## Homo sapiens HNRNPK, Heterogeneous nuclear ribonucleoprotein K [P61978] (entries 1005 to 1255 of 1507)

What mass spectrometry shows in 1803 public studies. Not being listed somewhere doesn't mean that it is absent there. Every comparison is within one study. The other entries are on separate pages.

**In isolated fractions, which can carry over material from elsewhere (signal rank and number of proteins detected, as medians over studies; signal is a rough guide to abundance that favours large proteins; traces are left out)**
• HEK293 cells, culture medium | #73 of 2500 (1 study)
• colorectal cancer cell lines, culture medium | #96 of 4100 (1 study)
• 16HBE14o- cells, microvesicles (Homo sapiens with Mycobacteroides abscessus) | #100 of 4500 (1 study)
• H1975 cells, culture medium | #53 of 1200 (1 study)
• MDA-MB-231 cells, sheddome supernatant | #70 of 2100 (1 study)
• HEK293 cells, cytosol | #73 of 2200 (2 studies, 21 to 120)
• H69AR cells, membranes | #45 of 830 (1 study)
• cerebral cortex, microvessels | #120 of 6100 (1 study)
• breast cancer bone metastatic cells, Dact1 condensates | #54 of 1100 (1 study)
• HEK293F cells, cytoplasm | #120 of 5700 (1 study)
• iPSC-derived cardiac fibroblast matrix, decellularized extracellular matrix | #120 of 5700 (1 study)
• NCI-H358 tumoroids, extracellular matrix extract | #84 of 2500 (1 study)
• HIPEC cells, extracellular vesicles (Homo sapiens with Human betaherpesvirus 5) | #83 of 2300 (1 study)
• H2228 cells, culture medium | #64 of 1300 (1 study)
• prostate cancer cells, culture medium | #110 of 3600 (2 studies, 62 to 150)
• HCT116 cells, culture medium | #90 of 2400 (2 studies, 73 to 110)
• endothelial cell-pericyte junctions, cell-cell junctions | #46 of 630 (1 study)
• stomach, ultrafiltrate fraction (<10 kDa) | #38 of 410 (1 study)
• umbilical vein endothelial cells, mitochondria (Homo sapiens with Acinetobacter baumannii) | #96 of 2600 (1 study)
• NALM-6 cells, SMA-resistant membranes | #46 of 580 (1 study)
• activated naive B cells, nucleus | #18 of 86 (1 study)
• fetal cortex cerebroids, insoluble extracellular matrix fraction | #98 of 2500 (1 study)
• U937 cells, culture medium | #90 of 2100 (1 study)
• umbilical vein endothelial cells, mitochondria | #110 of 2900 (1 study)
• Jurkat cells, SMA-resistant membranes | #76 of 1500 (1 study)
• MCF7 cells, cytosol | #56 of 810 (1 study)
• PNT2 cells, membranes | #110 of 3000 (1 study)
• U2OS cells, SDS-insoluble fraction | #64 of 1000 (1 study)
• retina, RIPA buffer extract | #140 of 4600 (1 study)
• LN-308 cells, culture medium | #68 of 1100 (1 study)
• prefrontal cortex, extracellular matrix | #39 of 350 (1 study)
• JEG-3 cells, extracellular vesicles | #86 of 1600 (1 study)
• foreskin fibroblasts, cytoplasm | #160 of 5900 (1 study)
• HNSCC cell lines, culture medium | #120 of 3000 (1 study)
• H1703 cells, culture medium | #72 of 1100 (1 study)
• pancreatic cancer cell lines, cell surface | #130 of 3600 (1 study)
• brain microvessels, microvessels | #90 of 1600 (1 study)
• MIHA cells, extracellular vesicles | #95 of 1800 (1 study)
• MHCC97L cells, extracellular vesicles | #87 of 1500 (1 study)
• frontal cortex, sarkosyl-insoluble fraction | #86 of 1400 (2 studies, 72 to 100)
• activated naive B cells, membranes | #39 of 290 (1 study)
• HEK293T cells, microsomes | #180 of 6400 (1 study)
• Caco-2 cells, culture medium | #110 of 2100 (2 studies, 93 to 120)
• MIA PaCa-2 cells, culture medium | #120 of 2600 (2 studies, 81 to 160)
• pancreatic cancer stem cells, culture medium | #89 of 1400 (1 study)
• brain tumor, extracellular matrix | #44 of 340 (1 study)
• HCT116 cells, extracellular vesicles | #100 of 1800 (1 study)
• H522 cells, culture medium | #85 of 1300 (1 study)
• brain microvascular endothelial cells, extracellular vesicles | #110 of 2200 (2 studies, 73 to 150)
• SK-BR-3 cells, membranes | #120 of 2500 (1 study)
• 1411H cells, culture medium | #77 of 990 (1 study)
• U2OS cells, mitochondria-enriched membranes | #150 of 3900 (1 study)
• fibroblasts, mitochondria | #120 of 2300 (1 study)
• iPSC-derived cortical neurons, insoluble fraction | #140 of 3200 (1 study)
• cerebellum, extracellular matrix | #49 of 390 (1 study)
• LoVo cells, culture medium | #120 of 2100 (1 study)
• breast cancer cell lines, culture medium | #96 of 1500 (1 study)
• HepG2 cells, mitochondria | #100 of 1700 (1 study)
• HIPEC cells, extracellular vesicles | #120 of 2200 (1 study)
• lung cancer cell lines, culture medium | #160 of 4100 (1 study)
• trophectoderm stem cells, cell surface | #81 of 1000 (1 study)
• neutrophils, neutrophil extracellular traps | #65 of 640 (1 study)
• pancreatic cancer cell lines, culture medium | #140 of 2900 (2 studies, 76 to 210)
• SUIT-2 cells, culture medium | #110 of 1900 (1 study)
• pancreatic cancer cells, culture medium | #95 of 1300 (1 study)
• MHCCLM3 cells, extracellular vesicles | #100 of 1500 (1 study)
• Expi293F cells, extracellular vesicles | #140 of 2900 (1 study)
• retina, lysis buffer extract | #180 of 4400 (1 study)
• HCT116 cells, cytoplasm | #140 of 3000 (2 studies, 51 to 240)
• Ewing sarcoma xenograft tumors, plasma membrane (Homo sapiens with Mus musculus) | #110 of 1800 (1 study)
• IMR-90 cells, lysosomes | #97 of 1300 (1 study)
• WI-26 fibroblasts, culture medium | #120 of 2000 (1 study)
• activated naive B cells, organelles | #59 of 470 (1 study)
• Jurkat cells, extracellular vesicles | #150 of 3100 (2 studies, 130 to 180)
• AC16 cells, extracellular vesicles | #130 of 2000 (1 study)
• LS1034 cells, culture medium | #210 of 5700 (1 study)
• MDA-MB-231 cells, culture medium | #150 of 2700 (3 studies, 140 to 200)
• HEK293F cells, cytosol | #150 of 2900 (1 study)
• substantia nigra pars compacta, neuromelanin granules | #98 of 1200 (1 study)
• HT-29 cells, culture medium | #130 of 2200 (1 study)
• LNCaP cells, extracellular vesicles | #180 of 3800 (1 study)
• BEAS-2B cells, cytoplasm | #180 of 3800 (1 study)
• LAPC-4 cells, extracellular vesicles | #220 of 5600 (1 study)
• HUVEC, culture medium | #160 of 3100 (1 study)
• IMR-90 cells, soluble fraction | #250 of 7100 (1 study)
• apoptotic bodies, extracellular vesicles | #140 of 2200 (1 study)
• THP-1 cells, culture medium | #130 of 2000 (1 study)
• COLO 205 cells, extracellular vesicles | #140 of 2100 (1 study)
• MDA-MB-231 cells, cytosol | #190 of 4200 (1 study)
• HS-5 cells, culture medium | #130 of 1900 (1 study)
• PC-3 cells, membranes | #200 of 4600 (1 study)
• hippocampus, extracellular matrix | #67 of 500 (1 study)
• MDA-MB-468 cells, culture medium | #150 of 2400 (1 study)
• MCF-7 cells, extracellular vesicles | #150 of 2300 (2 studies, 46 to 250)
• endothelial cells, soluble fraction | #70 of 530 (1 study)
• iPSC-derived astrocytes, culture medium | #170 of 3100 (1 study)
• SW1573 cells, culture medium | #96 of 970 (1 study)
• HUVEC, extracellular matrix deposit | #130 of 1700 (1 study)
• MDA-MB-231 cells, mitochondria | #140 of 2100 (1 study)
• U2OS cells, mitochondria | #140 of 2100 (1 study)
• primary NK cells, extracellular vesicles | #130 of 1700 (1 study)
• HEK293 cells, extracellular vesicles | #86 of 770 (1 study)
• keratinocytes, integrin adhesion complexes | #120 of 1500 (1 study)
• mammary epithelial cells, ribosomes | #93 of 880 (1 study)
• Huh7 cells, cytoplasm | #240 of 5700 (1 study)
• neuroblastoma xenograft, plasma membrane | #210 of 4300 (1 study)
• NLF cells, plasma membrane | #210 of 4300 (1 study)
• H1299 cells, nuclear inclusions | #190 of 3300 (1 study)
• appendix, lysosome-enriched fraction | #160 of 2100 (1 study)
• pancreatic ductal adenocarcinoma cells, secretome | #190 of 3100 (1 study)
• HEK293F cells, sucrose cushion pellet | #150 of 2000 (1 study)
• SW480 cells, extracellular vesicles | #150 of 2000 (1 study)
• breast, extracellular matrix | #78 of 540 (1 study)
• RS4;11 cells, cell surface | #180 of 2600 (1 study)
• neutrophils, cytosol | #140 of 1500 (1 study)
• MDA-MB-231 cells, membranes | #230 of 4300 (1 study)
• hippocampus, RIPA buffer extract | #220 of 4200 (1 study)
• LoVo cells, extracellular vesicles | #160 of 2000 (1 study)
• HEK293F cells, microsomes | #210 of 3500 (1 study)
• MCF-12F cells, mitochondria | #160 of 2100 (1 study)
• cancer-associated fibroblasts, culture medium | #230 of 4100 (1 study)
• NBL-S cells, plasma membrane | #250 of 4800 (1 study)
• COLO 205 cells, culture medium | #170 of 2200 (1 study)
• myotubes, culture medium | #180 of 2500 (1 study)
• coronary artery endothelial cells, nucleus | #120 of 1200 (1 study)
• colorectal cancer organoids, culture medium | #220 of 3700 (1 study)
• HEK293T cells, REEP5-positive ER membrane vesicles | #220 of 3700 (1 study)
• T-47D cells, extracellular vesicles | #98 of 690 (1 study)
• C-33 A cells, cytoplasm | #180 of 2300 (1 study)
• BxPC-3 cells, culture medium | #190 of 2600 (1 study)
• CD14+ monocytes, cell surface | #86 of 500 (1 study)
• cerebral cortex, sarkosyl-insoluble fraction | #170 of 1800 (1 study)
• fibroblasts, cytosol | #300 of 6100 (1 study)
• circulating angiogenic cells, culture medium | #130 of 1100 (1 study)
• pancreatic stellate cells, culture medium | #180 of 2100 (1 study)
• BJ fibroblasts, protein aggregates | #150 of 1500 (1 study)
• SH-SY5Y cells, cell surface | #190 of 2300 (1 study)
• PANC-1 cells, culture medium | #190 of 2200 (2 studies, 130 to 240)
• 16HBE14o- cells, extracellular vesicles | #120 of 830 (1 study)
• HCA2 fibroblasts, cytosol | #70 of 300 (1 study)
• fibroblasts, cytosol (Homo sapiens with Murine respirovirus) | #310 of 5900 (1 study)
• induced pluripotent stem cells, culture medium | #160 of 1600 (1 study)
• SH-SY5Y cells, plasma membrane | #280 of 4600 (1 study)
• HEK293T cells, SDS-insoluble fraction | #68 of 280 (1 study)
• HT-29 cells, extracellular vesicles | #200 of 2300 (1 study)
• lung, soluble fraction | #200 of 2300 (1 study)
• placenta, extracellular matrix | #140 of 1100 (1 study)
• N/TERT keratinocytes, culture medium | #110 of 740 (1 study)
• fibroblasts, organelles | #340 of 6700 (1 study)
• fibroblasts, organelles (Homo sapiens with Murine respirovirus) | #350 of 6700 (1 study)
• skin, cellular extract | #170 of 1500 (1 study)
• H1650 cells, culture medium | #120 of 730 (1 study)
• K562 cells, SMA-resistant membranes | #120 of 710 (1 study)
• parietal cortex, extracellular matrix | #110 of 590 (1 study)
• MIA PaCa-2 cells, soluble fraction | #200 of 2000 (1 study)
• A549 cells, early endosomes (Homo sapiens with Influenza A virus) | #380 of 7400 (1 study)
• SW480 cells, culture medium | #270 of 3700 (2 studies, 140 to 400)
• liver, low-speed pellet | #270 of 3600 (1 study)
• trophectoderm stem cells, nanovesicles | #200 of 2100 (1 study)
• angular gyrus, sarkosyl-insoluble fraction | #400 of 7500 (1 study)
• U-87 MG cells, histones | #81 of 320 (1 study)
• REH cells, cell surface | #220 of 2300 (1 study)
• retina, extracellular vesicles | #160 of 1300 (1 study)
• induced pluripotent stem cells, mitochondria-enriched membranes | #270 of 3300 (1 study)
• cancer-associated myofibroblasts, culture medium | #150 of 1000 (1 study)
• iPSC-derived cardiomyocytes, culture medium | #180 of 1500 (1 study)
• activated naive B cells, cytoplasm | #110 of 560 (1 study)
• PC-3 cells, extracellular vesicles | #280 of 3600 (1 study)
• NB-EBC1 cells, plasma membrane | #340 of 5000 (1 study)
• tumoroids, culture medium | #130 of 760 (1 study)
• A549 cells, culture medium | #260 of 2900 (2 studies, 210 to 300)
• HEK293 cells, mitochondria | #270 of 3100 (6 studies, 130 to 440)
• MOLM-13 cells, mitochondria | #220 of 2100 (1 study)
• THP-1 macrophages, culture medium | #150 of 970 (3 studies, 32 to 270)
• virions (Human betaherpesvirus 5 with Homo sapiens) | #240 of 2300 (2 studies, 180 to 290)
• brain, sarkosyl-insoluble fraction | #250 of 2500 (1 study)
• amniotic epithelial cells, culture medium | #150 of 890 (1 study)
• KM12L4a cells, culture medium | #260 of 2700 (1 study)
• HepaRG cells, culture medium | #130 of 640 (1 study)
• NB-19 cells, culture medium | #140 of 750 (1 study)
• HT-1197 cells, amyloid fraction | #190 of 1500 (1 study)
• 3D bone model, culture medium | #240 of 2300 (1 study)
• SK-OV-3 cells, extracellular vesicles | #170 of 1200 (1 study)
• MM.1S cells, cell surface | #280 of 2900 (1 study)
• BJAB cells, cell surface | #160 of 940 (1 study)
• stomach, ultrafiltrate below 10 kDa | #210 of 1700 (1 study)
• fibroblasts, ribosomes | #100 of 400 (1 study)
• A431 cells, culture medium | #180 of 1100 (1 study)
• DiFi cells, extracellular nanoparticles | #190 of 1300 (1 study)
• HCC4011 cells, culture medium | #160 of 850 (1 study)
• brain, extracellular matrix | #190 of 1200 (1 study)
• IMR-5 cells, plasma membrane | #360 of 4500 (1 study)
• Kelly cells, culture medium | #140 of 690 (1 study)
• glioblastoma cells, culture medium | #260 of 2300 (2 studies, 160 to 360)
• aorta, anion exchange early peak | #190 of 1200 (1 study)
• liver, microsomes | #340 of 3800 (1 study)
• hippocampus, lysis buffer extract | #370 of 4300 (1 study)
• A549 cells, late endosomes (Homo sapiens with Influenza A virus) | #480 of 7200 (1 study)
• salivary pellicle, pellicle | #120 of 450 (1 study)
• HCC4018 cells, culture medium | #220 of 1500 (1 study)
• HEK293T cells, culture medium | #220 of 1600 (1 study)
• KOPN-8 cells, cell surface | #260 of 2100 (1 study)
• T47D cells, mitochondria | #260 of 2100 (1 study)
• blood plasma, extracellular vesicles | #250 of 1900 (2 studies, 190 to 310)
• RKO cells, culture medium | #270 of 2200 (1 study)
• MOLM-14 cells, extracellular vesicles | #310 of 2800 (1 study)
• Caco-2 cells, extracellular vesicles | #240 of 1700 (1 study)
• SK-N-AS cells, plasma membrane | #390 of 4400 (1 study)
• ASC52telo cells, extracellular vesicles | #360 of 3700 (1 study)
• BEL-1 cells, cell surface | #290 of 2300 (1 study)
• blood vessel organoids, secretome | #140 of 510 (1 study)
• vascular smooth muscle cells, extracellular matrix | #140 of 480 (1 study)
• EBV B lymphoblastoid cells, cell surface | #330 of 2700 (1 study)
• HEK293T cells, mitoribosomes | #150 of 580 (1 study)
• HPDE cells, culture medium | #280 of 2000 (1 study)
• U2OS cells, mitochondrial membranes | #380 of 3600 (1 study)
• myoblasts, membranes | #350 of 3000 (1 study)
• AMO-1 cells, cell surface | #330 of 2600 (3 studies, 200 to 510)
• retinal pigment epithelium, mitochondria-enriched fraction | #410 of 4100 (1 study)
• T cells, extracellular vesicles | #150 of 560 (1 study)
• H1299 cells, extracellular vesicles | #160 of 640 (1 study)
• LN-18 cells, culture medium | #150 of 510 (1 study)
• amniotic mesenchymal stem cells, culture medium | #200 of 970 (1 study)
• gastric mucus, mucus | #200 of 970 (1 study)
• K562 cells, extracellular vesicles | #270 of 1700 (2 studies, 200 to 350)
• dental pulp stem cells, culture medium | #320 of 2300 (1 study)
• NCI-H2081 cells, culture medium | #250 of 1400 (1 study)
• cerebral cortex, insoluble fraction | #230 of 1200 (1 study)
• RT4 cells, amyloid fraction | #240 of 1300 (1 study)
• fibroblasts, mitochondria-enriched membranes | #370 of 3100 (1 study)
• MRC-5 cells, membranes | #290 of 1800 (2 studies, 220 to 370)
• Huh7 cells, culture medium | #260 of 1400 (1 study)
• SK-N-BE(2)-C cells, plasma membrane | #480 of 4900 (1 study)
• HAP1 cells, mitochondria | #360 of 2700 (1 study)
• HEK293 cells, polysome fractions 9-10 | #370 of 2900 (1 study)
• H3255 cells, culture medium | #200 of 840 (1 study)
• AsPC-1 cells, culture medium | #260 of 1300 (1 study)
• blood plasma, depleted of abundant proteins | #420 of 3500 (2 studies, 390 to 460)
• brain, total lysate | #240 of 1100 (1 study)
• HaCaT cells, culture medium | #250 of 1200 (2 studies, 230 to 280)
• adipocytes, culture medium | #290 of 1600 (1 study)
• kidney tubulointerstitium, extracellular matrix-enriched fraction | #290 of 1500 (1 study)
• HCC4006 cells, culture medium | #210 of 850 (1 study)
• skin, soluble ECM extract | #190 of 700 (1 study)
• Huh7 cells, polysomes (Homo sapiens with Poliovirus) | #230 of 990 (1 study)
• K562 cells, lysosomal insoluble fraction | #450 of 3600 (1 study)
• L363 cells, cell surface | #410 of 3000 (1 study)
• lung, insoluble fraction | #280 of 1400 (1 study)
• aorta, whole extract | #270 of 1200 (1 study)
• angular gyrus, Sarkosyl-soluble fraction | #480 of 4000 (1 study)
• substantia nigra, neuromelanin granules | #320 of 1800 (1 study)